## XP_017264685.1 calmodulin, Kryptolebias marmoratus

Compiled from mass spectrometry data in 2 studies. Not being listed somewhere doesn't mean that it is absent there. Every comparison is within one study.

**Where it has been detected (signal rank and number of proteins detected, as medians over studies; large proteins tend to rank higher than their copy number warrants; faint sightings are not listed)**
brain; rank 50 of 810 (1 study)
forebrain; rank 81 of 1200 (1 study)
gonad; rank 110 of 370 (1 study)
liver; rank 230 of 800 (1 study)